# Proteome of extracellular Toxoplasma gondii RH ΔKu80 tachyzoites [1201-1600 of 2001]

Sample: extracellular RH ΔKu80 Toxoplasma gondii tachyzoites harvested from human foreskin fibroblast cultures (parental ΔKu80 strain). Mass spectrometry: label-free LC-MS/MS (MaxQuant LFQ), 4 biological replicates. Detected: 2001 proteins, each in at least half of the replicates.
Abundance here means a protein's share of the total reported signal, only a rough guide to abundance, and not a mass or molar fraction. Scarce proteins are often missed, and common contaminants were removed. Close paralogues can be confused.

rank	gene name	description	abundance (ppm)	seen in
1201	TGGT1_232720	putative Lsm12	62	4/4
1202	TGGT1_226720	translin family protein	61	4/4
1203	TGGT1_244370	putative TDC1	61	4/4
1204	TGGT1_233000	KOW motif domain-containing protein	61	4/4
1205	TGGT1_320100	RNA recognition motif-containing protein	61	4/4
1206	TGGT1_276930	Immune mapped protein 2 N-terminal domain-containing protein	61	4/4
1207	TGGT1_310470	putative cytochrome C oxidase subunit IIb	61	4/4
1208	TGGT1_316660	cullin family protein	61	4/4
1209	TGGT1_288910	DUF866 domain-containing protein	60	4/4
1210	TGGT1_293900	sporozoite protein with an altered thrombospondin repeat SPATR	60	4/4
1211	TGGT1_271935	Uncharacterized protein	60	4/4
1212	TGGT1_222270	Uncharacterized protein	59	4/4
1213	TGGT1_262070	putative ribosomal rna assembly protein mis3	59	4/4
1214	TGGT1_229640	Uncharacterized protein	59	4/4
1215	TGGT1_213670	Formation of crista junctions protein 1	58	4/4
1216	TGGT1_224890	AMP-binding enzyme	58	4/4
1217	TGGT1_289770	mu1 adaptin	58	4/4
1218	TGGT1_305510	Uncharacterized protein	58	4/4
1219	TGGT1_261070	apicoplast triosephosphate translocator APT1	58	4/4
1220	TGGT1_219720	putative Ras-related protein Rab-5C	58	4/4
1221	TGGT1_215560	histone arginine methyltransferase PRMT5	58	4/4
1222	TGGT1_291640	aspartate carbamoyltransferase	58	4/4
1223	TGGT1_213730	lanthionine synthetase C family protein	58	4/4
1224	TGGT1_229470	Btz domain-containing protein	57	4/4
1225	TGGT1_311290	protein tyrosine phosphatase family protein, ptpla protein	57	3/4
1226	TGGT1_231960	putative omega secalin	57	4/4
1227	TGGT1_289290	Uncharacterized protein	57	4/4
1228	TGGT1_315740	SAG-related sequence SRS54	56	4/4
1229	TGGT1_262960	putative U1 snRNP-associated protein Usp106	56	4/4
1230	TGGT1_248250	putative translation initiation factor IF-2	56	4/4
1231	TGGT1_300060	signal peptidase subunit protein	56	4/4
1232	TGGT1_205180	RNA recognition motif-containing protein	56	4/4
1233	TGGT1_249630	glutathione S-transferase, N-terminal domain-containing protein	56	4/4
1234	TGGT1_233010	putative cell-cycle-assocaited protein kinase ERK7	55	4/4
1235	TGGT1_318730	glycosyl transferase	55	4/4
1236	TGGT1_232190	Sec7 domain-containing protein	55	4/4
1237	TGGT1_210730	putative ATP-dependent hsl protease ATP-binding subunit hslU	55	4/4
1238	TGGT1_314080	Uncharacterized protein	55	4/4
1239	TGGT1_202300	putative inosine triphosphate pyrophosphatase	55	4/4
1240	TGGT1_246100	putative phosducin	54	4/4
1241	TGGT1_270560	peptidyl-prolyl cis-trans isomerase family 1	54	4/4
1242	TGGT1_294640	ribonucleoside-diphosphate reductase large chain	54	4/4
1243	TGGT1_286710	zinc finger, c2h2 type domain-containing protein	54	4/4
1244	TGGT1_213830	putative Ufm1-conjugating enzyme 1	54	4/4
1245	TGGT1_225990	acyl transferase domain-containing protein	54	4/4
1246	TGGT1_294730	Sec16 Sec23-binding domain-containing protein	54	4/4
1247	TGGT1_243600	acetyltransferase, GNAT family protein	54	4/4
1248	TGGT1_292020	GCC2 and GCC3 domain-containing protein	54	4/4
1249	TGGT1_253370	Transmembrane protein	53	4/4
1250	TGGT1_213000	putative replication factor C, subunit 5	53	4/4
1251	TGGT1_312050	putative small GTPase Rab2	53	4/4
1252	TGGT1_236840	putative zinc finger (C-x8-C-x5-C-x3-H)-2	53	4/4
1253	TGGT1_288245	Transmembrane protein	53	4/4
1254	TGGT1_230430	putative vesicle-associated membrane protein	53	4/4
1255	TGGT1_246170	ARID/BRIGHT DNA binding domain-containing protein	53	4/4
1256	TGGT1_234310	Casein kinase substrate phosphoprotein PP28 domain-containing protein	52	4/4
1257	TGGT1_313190	Rab18/RabC-family small GTPase	52	4/4
1258	TGGT1_245500	dipeptidyl peptidase iv (dpp iv) n-terminal region domain-containing protein	52	4/4
1259	TGGT1_218250	TAP42 family protein	52	4/4
1260	TGGT1_224910	divalent cation tolerance protein, CutA1 family protein	52	4/4
1261	TGGT1_286730	SRP19 protein	52	4/4
1262	TGGT1_210800	putative activator of hsp90 ATPase	52	4/4
1263	TGGT1_263500	putative vacuolar protein sorting-associated protein 26	52	4/4
1264	TGGT1_225880	UDP-glucose 4-epimerase	52	4/4
1265	TGGT1_216900	cytokine induced apoptosis inhibitor 1 family protein	52	4/4
1266	TGGT1_268370	non-specific serine/threonine protein kinase	51	4/4
1267	TGGT1_262910	putative NADH-cytochrome b5 reductase 1	51	4/4
1268	TGGT1_234930	SAG-related sequence SRS43	51	4/4
1269	TGGT1_284630	Uncharacterized protein	51	4/4
1270	TGGT1_305040	HEAT repeat-containing protein	51	4/4
1271	TGGT1_215420	SNARE protein	51	4/4
1272	TGGT1_246550	aspartyl protease ASP3	51	4/4
1273	TGGT1_240590	DNA-directed RNA polymerase II RPB5	51	4/4
1274	TGGT1_280750	putative rudimentary enhancer	51	4/4
1275	TGGT1_251950	ribosomal protein l7/l12 c-terminal domain-containing protein	51	4/4
1276	TGGT1_211060	Uncharacterized protein	51	4/4
1277	TGGT1_285230	PRP38 family protein	51	4/4
1278	TGGT1_294250	WD domain, G-beta repeat-containing protein	50	4/4
1279	TGGT1_240570	Transmembrane protein	50	4/4
1280	TGGT1_287180	Uncharacterized protein	50	4/4
1281	TGGT1_213520	peptidase M20D, amidohydrolase	50	4/4
1282	TGGT1_276890	Uncharacterized protein	50	4/4
1283	TGGT1_253880	GNS1/SUR4 family protein	50	4/4
1284	TGGT1_234520	U2 snRNP auxilliary factor, large subunit, splicing factor subfamily protein	50	4/4
1285	TGGT1_272230	putative heat shock protein hslv	49	4/4
1286	TGGT1_312230	putative DNA topoisomerase 2	49	4/4
1287	TGGT1_264450	putative DNA topoisomerase III beta-1	49	4/4
1288	TGGT1_261480	phosphatidyl serine synthase	49	4/4
1289	TGGT1_305450	acetyltransferase, GNAT family protein	49	4/4
1290	TGGT1_278950	LSM domain-containing protein	48	4/4
1291	TGGT1_258090	Uncharacterized protein	48	4/4
1292	TGGT1_226660	Uncharacterized protein	48	4/4
1293	TGGT1_290850	WD-40 repeat protein	48	4/4
1294	TGGT1_213770	putative Superkiller viralicidic activity 2 family 2	48	4/4
1295	TGGT1_320180	SAG-related sequence SRS16C	48	4/4
1296	TGGT1_293770	chitinase-like protein CLP1	47	4/4
1297	TGGT1_290340	HEAT repeat-containing protein	47	4/4
1298	TGGT1_290260	thioredoxin family Trp26 protein	47	4/4
1299	TGGT1_207760	DnaJ C terminal region domain-containing protein	47	4/4
1300	TGGT1_255410	Transmembrane protein	47	4/4
1301	TGGT1_216220	AP2 domain transcription factor AP2XI-5	47	4/4
1302	TGGT1_242840	membrane protein	47	4/4
1303	TGGT1_222300	Transmembrane protein	47	4/4
1304	TGGT1_288460	Exportin-5 C-terminal domain-containing protein	46	4/4
1305	TGGT1_315150	putative eukaryotic initiation factor-4E	46	4/4
1306	TGGT1_260320	Noc2p family protein	46	4/4
1307	TGGT1_286920	SWIRM domain-containing protein	46	4/4
1308	TGGT1_297880	dense granule protein DG32	46	4/4
1309	TGGT1_243440	histone lysine acetyltransferase GCN5-B	46	4/4
1310	TGGT1_279100	Transmembrane protein	45	4/4
1311	TGGT1_219690	Uncharacterized protein	45	4/4
1312	TGGT1_309250	AT hook motif-containing protein	45	4/4
1313	TGGT1_214750	RAP domain-containing protein	45	4/4
1314	TGGT1_271060	Sec1 family protein	45	4/4
1315	TGGT1_258970	Uncharacterized protein	45	4/4
1316	TGGT1_311110	putative Ubiquitin-fold modifier 1 precursor family protein	45	3/4
1317	TGGT1_244020	activator of hsp90 atpase 1 family protein	44	4/4
1318	TGGT1_259690	orotidine-5-phosphate decarboxylase/orotate phosphoribosyltransferase	44	4/4
1319	TGGT1_230510	Transmembrane protein	44	4/4
1320	TGGT1_220090	DIX domain-containing protein	44	4/4
1321	TGGT1_249480	tetratricopeptide repeat-containing protein	44	4/4
1322	TGGT1_254870	Uncharacterized protein	44	4/4
1323	TGGT1_213050	Uncharacterized protein	44	3/4
1324	TGGT1_258770	putative polypeptide n-acetylgalactosaminyltransferase 12	44	4/4
1325	TGGT1_266630	Uncharacterized protein	44	4/4
1326	TGGT1_266620	thioredoxin domain-containing protein	44	4/4
1327	TGGT1_222970	putative inositol(myo)-1(or 4)-monophosphatase 2	44	4/4
1328	TGGT1_216930	cholinephosphate cytidylyltransferase	44	3/4
1329	TGGT1_246940	Uncharacterized protein	44	4/4
1330	TGGT1_207830	MORN repeat-containing protein	44	4/4
1331	TGGT1_211410	translation initiation factor sui1 protein	44	4/4
1332	TGGT1_232010	protein phosphatase 2C domain-containing protein	44	3/4
1333	TGGT1_293740	Uncharacterized protein	44	4/4
1334	TGGT1_216810	5-nucleotidase, C-terminal domain-containing protein	44	4/4
1335	TGGT1_271350	bifunctional protein FolC subfamily protein	44	4/4
1336	TGGT1_278850	DHHC zinc finger domain-containing protein	43	4/4
1337	TGGT1_222660	leucine rich repeat-containing protein	43	4/4
1338	TGGT1_265180	Uncharacterized protein	43	4/4
1339	TGGT1_235620	deoxyhypusine synthase	43	4/4
1340	TGGT1_280550	clathrin adaptor complex small chain subfamily protein	43	4/4
1341	TGGT1_227920	Uncharacterized protein	43	3/4
1342	TGGT1_214250	Transmembrane protein	43	4/4
1343	TGGT1_311160	PWI domain-containing protein	43	4/4
1344	TGGT1_283830	type I inorganic pyrophosphatase PPase	43	4/4
1345	TGGT1_283550	Uncharacterized protein	43	4/4
1346	TGGT1_308000	Gpi16 subunit, GPI transamidase component protein	43	4/4
1347	TGGT1_205570	Bacterial surface antigen (D15) domain-containing protein	42	4/4
1348	TGGT1_248120	RSC6/BAF60A-like with A SWIB domain, related protein	42	4/4
1349	TGGT1_254650	zinc finger protein	42	4/4
1350	TGGT1_310370	Transmembrane protein	42	4/4
1351	TGGT1_220510	Uncharacterized protein	42	4/4
1352	TGGT1_312100	plasma membrane-type Ca(2+)-ATPase A1 PMCAA1	41	4/4
1353	TGGT1_315930	putative integral membrane protein, DUF56 family protein	41	4/4
1354	TGGT1_210781	ubiquitin carboxyl-terminal hydrolase	41	3/4
1355	TGGT1_289100	Hook C-terminal domain-containing protein	41	4/4
1356	TGGT1_293810	carboxyvinyl-carboxyphosphonate phosphorylmutase	41	4/4
1357	TGGT1_234360	putative DNA topoisomerase I	41	4/4
1358	TGGT1_237110	putative replication factor C subunit 2	41	4/4
1359	TGGT1_207720	Nrap protein	41	4/4
1360	TGGT1_226380	Transmembrane protein	41	4/4
1361	TGGT1_269800	putative glutamine-dependent NAD(+) synthetase protein	40	4/4
1362	TGGT1_219250	acetyltransferase, GNAT family protein	40	4/4
1363	TGGT1_239790	BRCA1 C Terminus (BRCT) domain-containing protein	40	4/4
1364	TGGT1_305800	6-pyruvoyl tetrahydrobiopterin synthase	40	4/4
1365	TGGT1_260670	putative centrin	40	4/4
1366	TGGT1_264640	bromodomain-containing protein	40	4/4
1367	TGGT1_214180	ENTH domain-containing protein	40	4/4
1368	TGGT1_304955	serine/threonine specific protein phosphatase	40	4/4
1369	TGGT1_310310	WD domain, G-beta repeat-containing protein	40	4/4
1370	TGGT1_258050	actin like protein ALP2a	40	4/4
1371	TGGT1_289880	Transmembrane protein	40	4/4
1372	TGGT1_252490	putative vacuolar protein sorting 29	40	4/4
1373	TGGT1_304680	ubiquitin family protein	39	4/4
1374	TGGT1_257750	homocysteine s-methyltransferase domain-containing protein	39	4/4
1375	TGGT1_268580	Erythrocyte membrane pfemp3, related protein	39	4/4
1376	TGGT1_286560	U6 snRNA-associated Sm family protein	39	4/4
1377	TGGT1_304670	leucine rich repeat-containing protein	39	4/4
1378	TGGT1_267800	dynamin-related protein DRPA	39	4/4
1379	TGGT1_309290	5'-deoxynucleotidase	39	4/4
1380	TGGT1_209108	Uncharacterized protein	38	4/4
1381	TGGT1_294630	PH domain-containing protein	38	4/4
1382	TGGT1_233220	Transmembrane protein	38	4/4
1383	TGGT1_316900	Sas10 C-terminal domain-containing protein	38	4/4
1384	TGGT1_314260	Uncharacterized protein	38	4/4
1385	TGGT1_313910	RNA recognition motif 2 protein	38	4/4
1386	TGGT1_293390	putative cytochrome C-type heme lyase	38	4/4
1387	TGGT1_224980	Uncharacterized protein	38	4/4
1388	TGGT1_219790A	pre-mRNA processing factor PRP3	37	4/4
1389	TGGT1_208970	RNA recognition motif-containing protein	37	4/4
1390	TGGT1_294220	C6H2-type domain-containing protein	37	4/4
1391	TGGT1_222000	brix domain-containing protein	37	4/4
1392	TGGT1_290980	putative glycine C-acetyltransferase	37	4/4
1393	TGGT1_222360	E3 UFM1-protein ligase 1-like N-terminal domain-containing protein	37	4/4
1394	TGGT1_294290	Derlin	37	4/4
1395	TGGT1_203810	kelch repeat-containing protein	37	4/4
1396	TGGT1_217600	calcium-dependent protein kinase CDPK9	37	4/4
1397	TGGT1_259640	nucleoporin autopeptidase	37	4/4
1398	TGGT1_230010	Suppressor of forked domain-containing protein	37	4/4
1399	TGGT1_254480	WD domain, G-beta repeat-containing protein	36	4/4
1400	TGGT1_260810	Transmembrane protein	36	4/4
1401	TGGT1_305010	putative pre-mRNA branch site protein p14	36	4/4
1402	TGGT1_255660	EF hand domain-containing protein	36	4/4
1403	PSD1mt	Phosphatidylserine decarboxylase proenzyme 1, mitochondrial	36	4/4
1404	TGGT1_259040	Transmembrane protein	36	4/4
1405	TGGT1_272630	putative U6 snRNA-associated Sm family protein LSm8	35	4/4
1406	TGGT1_270880	RNA recognition motif-containing protein	35	4/4
1407	TGGT1_220260	RecQ-mediated genome instability protein 1	35	4/4
1408	TGGT1_315250	putative GAMM1 protein	35	4/4
1409	TGGT1_301120	acetyl-CoA acetyltransferase	35	4/4
1410	TGGT1_242830	putative XRN 5-3 exonuclease	35	4/4
1411	TGGT1_312420	Uncharacterized protein	35	4/4
1412	TGGT1_270010	Uncharacterized protein	35	4/4
1413	TGGT1_211630	Uncharacterized protein	35	3/4
1414	TGGT1_310760	protein phosphatase 2C domain-containing protein	34	4/4
1415	TGGT1_298630	vacuolar transporter chaperone VTC2	34	4/4
1416	TGGT1_235380	Uncharacterized protein	34	4/4
1417	TGGT1_216020	peptidase family c78 protein	34	4/4
1418	TGGT1_202460	diacylglycerol kinase accessory domain (presumed) domain-containing protein	34	4/4
1419	TGGT1_289540	Uncharacterized protein	34	4/4
1420	TGGT1_258980	Cell differentiation protein RCD1	34	4/4
1421	TGGT1_226068	DnaJ domain-containing protein	34	3/4
1422	TGGT1_234610	WD-40 repeat protein	34	4/4
1423	TGGT1_320690	putative gamma-soluble NSF attachment protein	33	4/4
1424	TGGT1_248850	methionine aminopeptidase	33	4/4
1425	TGGT1_224260	PHD-finger domain-containing protein	33	4/4
1426	TGGT1_294770	Armadillo/beta-catenin family repeat-containing protein	33	4/4
1427	TGGT1_211390	THIF-type NAD/FAD binding fold domain-containing protein	33	4/4
1428	TGGT1_226020	transporter, major facilitator family protein	33	4/4
1429	TGGT1_209140	anti-silencing protein, ASF1 family protein	33	4/4
1430	TGGT1_410610	Protein kinase domain-containing protein	33	4/4
1431	TGGT1_212300	Transmembrane protein	33	4/4
1432	TGGT1_270770	PWI domain-containing protein	33	4/4
1433	TGGT1_255320	mRNA turnover 4 (MRT4) family protein	33	4/4
1434	TGGT1_313580	cytochrome b5 family heme/steroid binding domain-containing protein	33	3/4
1435	TGGT1_285850	peptidyl-prolyl cis-trans isomerase, FKBP-type domain-containing protein	33	3/4
1436	TGGT1_310430B	Hsp90 domain-containing protein	32	4/4
1437	TGGT1_270690	arginyl-tRNA synthetase	32	3/4
1438	TGGT1_242020	mannosyl-oligosaccharide glucosidase	32	4/4
1439	TGGT1_221660	DEAD/DEAH box helicase domain-containing protein	32	4/4
1440	TGGT1_246930	calmodulin CAM1	32	4/4
1441	TGGT1_231070	protein kinase	32	4/4
1442	TGGT1_231350	glucosamine-fructose-6-phosphate aminotransferase	32	4/4
1443	TGGT1_298970	LSM3, U6 small nuclear RNA associated isoform 2 family protein	32	4/4
1444	TGGT1_200310	Transmembrane protein	32	4/4
1445	TGGT1_315920	DNA-directed RNA polymerase II RPB11A	32	4/4
1446	TGGT1_219170	Uncharacterized protein	32	4/4
1447	TGGT1_207140	SAG-related sequence SRS49B	32	4/4
1448	TGGT1_216620	EF hand domain-containing protein	32	4/4
1449	TGGT1_248320	carrier superfamily protein	32	4/4
1450	TGGT1_225850	peptidase, M28 family protein	32	4/4
1451	TGGT1_258730	Transmembrane protein	31	4/4
1452	TGGT1_312990	DEAD/DEAH box ATP-dependent RNA helicase	31	3/4
1453	TGGT1_229690	putative autophagy-related protein 7 atg7	31	4/4
1454	TGGT1_288530	NOL1/NOP2/sun family protein	31	4/4
1455	TGGT1_289210	prefoldin subunit protein	31	4/4
1456	TGGT1_314780	myosin G	31	4/4
1457	TGGT1_289380	Transmembrane protein	31	4/4
1458	TGGT1_227800	EF hand domain-containing protein	31	4/4
1459	TGGT1_252440	peptidase c13 family protein	31	4/4
1460	TGGT1_319300	Glycosylphosphatidylinositol anchor attachment protein 1	31	4/4
1461	TGGT1_235170	ATPase, AAA family protein	31	4/4
1462	TGGT1_306895	Transmembrane protein	31	3/4
1463	TGGT1_309800	RNA recognition motif-containing protein	31	4/4
1464	TGGT1_320010	Uncharacterized protein	31	4/4
1465	TGGT1_203540	putative RNA binding protein	31	4/4
1466	TGGT1_225260	DNA-directed RNA polymerase II RPB1	30	4/4
1467	TGGT1_301390	putative ribosome biogenesis protein BOP1	30	4/4
1468	TGGT1_250700	Uncharacterized protein	30	4/4
1469	TGGT1_257150	NOT2 / NOT3 / NOT5 family protein	30	4/4
1470	TGGT1_256060	nucleosome assembly protein (nap) protein	30	4/4
1471	TGGT1_224220	serine/threonine-protein phosphatase PP2A catalytic subunit	30	4/4
1472	TGGT1_290720	putative vacuolar proton translocating ATPase subunit	30	4/4
1473	TGGT1_255350	putative ATPase	30	4/4
1474	TGGT1_270070	synaptobrevin family protein	30	4/4
1475	TGGT1_243200	Uncharacterized protein	30	4/4
1476	TGGT1_297130	Uncharacterized protein	30	4/4
1477	TGGT1_288400	LETM1 family protein	30	4/4
1478	TGGT1_251850	serine/threonine protein phosphatase	29	4/4
1479	TGGT1_310850	MYND finger domain-containing protein	29	4/4
1480	TGGT1_321570	beta-hydroxyacyl-acyl carrier protein dehydratase (FABZ)	29	4/4
1481	TGGT1_222370	SAG-related sequence SRS13	29	4/4
1482	TGGT1_218300	zinc finger (CCCH type) motif-containing protein	29	4/4
1483	TGGT1_291880	Uncharacterized protein	29	4/4
1484	TGGT1_203490	GNL3L/Grn1 GTPase	29	4/4
1485	TGGT1_204370	WD-40 repeat protein	29	4/4
1486	TGGT1_263630	Transmembrane protein	29	4/4
1487	TGGT1_273120	SAG-related sequence SRS30C	29	3/4
1488	TGGT1_278960	Transmembrane protein	29	4/4
1489	TGGT1_220900	Uncharacterized protein	29	4/4
1490	TGGT1_293060	SPRY domain-containing protein	29	4/4
1491	TGGT1_239400	Uncharacterized protein	29	4/4
1492	TGGT1_290900	hydrolase, NUDIX family protein	29	4/4
1493	TGGT1_217220	zinc finger, C3HC4 type (RING finger) domain-containing protein	28	2/4
1494	TGGT1_306910	Proteasome non-ATPase 26S subunit	28	4/4
1495	TGGT1_239620	5-nucleotidase, C-terminal domain-containing protein	28	4/4
1496	TGGT1_218610	ATPase (DUF699) protein	28	4/4
1497	TGGT1_285720	putative ATP binding protein	28	4/4
1498	TGGT1_306600	RNA recognition motif-containing protein	28	4/4
1499	TGGT1_225860	Uncharacterized protein	28	4/4
1500	TGGT1_209960	glycosyltransferase	28	4/4
1501	TGGT1_222410	Lipase maturation factor 2	28	4/4
1502	TGGT1_270120	thioredoxin-like protein TLP1	28	4/4
1503	TGGT1_225125	pre-rRNA processing protein	28	4/4
1504	TGGT1_270930	Transcription factor/nuclear export subunit 2	28	4/4
1505	TGGT1_260010	acetyltransferase, GNAT family protein	28	4/4
1506	TGGT1_314860	zinc knuckle domain-containing protein	27	4/4
1507	TGGT1_259200B	Na+/H+ exchanger NHE1	27	4/4
1508	TGGT1_246560	putative vacuolar ATP synthase subunit g	27	4/4
1509	TGGT1_203970	dolichyl-diphosphooligosaccharide--protein glycosyltransferase	27	4/4
1510	TGGT1_306190	Uncharacterized protein	27	4/4
1511	TGGT1_217050	ADA2-A transcriptional co-activator SAGA component	27	4/4
1512	TGGT1_240710	RNA recognition motif-containing protein	27	4/4
1513	TGGT1_233890	Uncharacterized protein	27	4/4
1514	TGGT1_221490	cell cycle regulator protein	27	4/4
1515	TGGT1_318460	P-type ATPase of unknown pump specificity (type V) protein	27	4/4
1516	TGGT1_287270	Transmembrane protein	27	4/4
1517	TGGT1_208500	protein phosphatase 2C domain-containing protein	26	4/4
1518	TGGT1_272640	putative eukaryotic initiation factor-2B, epsilon subunit	26	4/4
1519	TGGT1_233830	THUMP domain-containing protein	26	4/4
1520	TGGT1_246220	LITAF domain-containing protein	26	4/4
1521	TGGT1_309950	NLE (NUC135) domain-containing protein	26	4/4
1522	TGGT1_219080	putative edge expressed protein	26	4/4
1523	TGGT1_292200	RNA recognition motif-containing protein	26	4/4
1524	TGGT1_284780	Integral membrane bound transporter domain-containing protein	25	4/4
1525	TGGT1_280370	KH domain protein	25	4/4
1526	TGGT1_286230	Uncharacterized protein	25	4/4
1527	TGGT1_203380	DnaJ domain-containing protein	25	4/4
1528	TGGT1_207460B	Rab5B protein	25	3/4
1529	TGGT1_248500	Nucleoporin Nup54 alpha-helical domain-containing protein	25	4/4
1530	TGGT1_311500	ThiF family protein	25	4/4
1531	TGGT1_288040	Uncharacterized protein	25	4/4
1532	TGGT1_214780	hydrolase, NUDIX family protein	25	4/4
1533	TGGT1_222400	Transmembrane protein	25	4/4
1534	TGGT1_285250	Uncharacterized protein	25	4/4
1535	TGGT1_262710	Ctr copper transporter family protein	25	4/4
1536	TGGT1_319570	WD domain, G-beta repeat-containing protein	25	4/4
1537	TGGT1_247020	putative high mobility group protein b1	25	4/4
1538	TGGT1_202950	Exportin-1/Importin-beta-like domain-containing protein	25	4/4
1539	TGGT1_213392	surface antigen repeat-containing protein	25	4/4
1540	TGGT1_321590	Transmembrane protein	25	3/4
1541	TGGT1_224330	proteasome activator pa28 beta subunit protein	25	4/4
1542	TGGT1_305240	XPA binding protein 2 family protein	25	3/4
1543	TGGT1_219240	Peptidyl-tRNA hydrolase PTH2 domain-containing protein	24	4/4
1544	TGGT1_215910	Bacterial alpha-2-macroglobulin MG10 domain-containing protein	24	4/4
1545	TGGT1_209170	Transmembrane protein	24	4/4
1546	TGGT1_212960B	Pre-mRNA-splicing regulator WTAP	24	4/4
1547	TGGT1_246340	DnaJ domain-containing protein	24	4/4
1548	TGGT1_263280	Transmembrane protein	24	3/4
1549	TGGT1_264890	Uncharacterized protein	24	4/4
1550	TGGT1_223840	putative ATP-citrate lyase	24	4/4
1551	TGGT1_264060	PCI domain-containing protein	24	4/4
1552	TGGT1_265260	Uncharacterized protein	24	4/4
1553	TGGT1_219210	ankyrin repeat-containing protein	24	3/4
1554	TGGT1_209060	thrombospondin type 1 domain-containing protein	24	4/4
1555	TGGT1_248670	V-type H(+)-translocating pyrophosphatase VP1	24	4/4
1556	TGGT1_224720	SPOC domain-containing protein	23	3/4
1557	TGGT1_254365	phosphatidate cytidylyltransferase	23	4/4
1558	TGGT1_205040	PGAP1 family protein	23	4/4
1559	TGGT1_237015	Transmembrane protein	23	4/4
1560	TGGT1_253950	putative protein fam50a	23	3/4
1561	TGGT1_264860	zinc finger, C3HC4 type (RING finger) domain-containing protein	23	4/4
1562	TGGT1_265410	G-protein beta WD-40 repeat containing protein	23	4/4
1563	TGGT1_228150	Uncharacterized protein	23	4/4
1564	TGGT1_270540	Trm112p family domain-containing protein	23	4/4
1565	TGGT1_278370	Toxoplasma gondii family A protein	23	4/4
1566	TGGT1_290300	Phosphatidylethanolamine-binding protein	23	4/4
1567	TGGT1_223110	glycolipid transfer protein GLTP	23	4/4
1568	TGGT1_217010	GYF domain-containing protein	23	4/4
1569	TGGT1_309370	adaptin n terminal region domain-containing protein	23	4/4
1570	TGGT1_258100	TPR repeat region protein	23	4/4
1571	TGGT1_263710	acyl-CoA:cholesterol acyltransferase alpha ACAT1-alpha	22	4/4
1572	TGGT1_293190	endonuclease/exonuclease/phosphatase family protein	22	4/4
1573	TGGT1_269290	Uncharacterized protein	22	4/4
1574	TGGT1_242625	ATPase family associated with various cellular activities (AAA) subfamily protein	22	2/4
1575	TGGT1_215290	saccharopine dehydrogenase domain-containing protein	22	4/4
1576	TGGT1_309200	zinc finger (CCCH type) motif-containing protein	22	4/4
1577	TGGT1_255910	putative PfMNL-2 CISD1 family iron-sulfur protein	22	4/4
1578	TGGT1_225200	Trichohyalin	22	4/4
1579	TGGT1_293350	mitochondrial carrier superfamily protein	22	4/4
1580	TGGT1_219790B	pre-mRNA processing factor PRP3	22	3/4
1581	TGGT1_240500	PITH domain-containing protein	22	4/4
1582	TGGT1_254770	Ser/Thr phosphatase family protein	22	4/4
1583	TGGT1_285750	6,7-dihydropteridine reductase	22	3/4
1584	TGGT1_228120	RFTS domain-containing protein	22	4/4
1585	TGGT1_253470	alveolin domain containing intermediate filament IMC13	22	4/4
1586	TGGT1_223668	LYAR-type C2HC zinc finger protein	21	3/4
1587	TGGT1_213072	Sec1 family protein	21	4/4
1588	TGGT1_228400	WD domain, G-beta repeat-containing protein	21	4/4
1589	TGGT1_254610	Tim10/DDP family zinc finger superfamily protein	21	4/4
1590	TGGT1_262980	Transmembrane protein	21	4/4
1591	TGGT1_299780	Transmembrane protein	21	4/4
1592	TGGT1_233080	G-patch domain-containing protein	21	3/4
1593	TGGT1_273070	putative GTPase activating protein for adp ribosylation factor	21	4/4
1594	TGGT1_213610	Transmembrane protein	21	4/4
1595	TGGT1_264760	Oxysterol-binding protein	21	4/4
1596	TGGT1_242570	Uncharacterized protein	21	4/4
1597	TGGT1_237470	glycine cleavage T-protein (aminomethyl transferase) domain-containing protein	21	4/4
1598	TGGT1_214200	WD domain, G-beta repeat-containing protein	21	4/4
1599	TGGT1_264000	aldehyde dehydrogenase	21	4/4
1600	TGGT1_305770	ABC transporter, ATP-binding domain-containing protein	21	4/4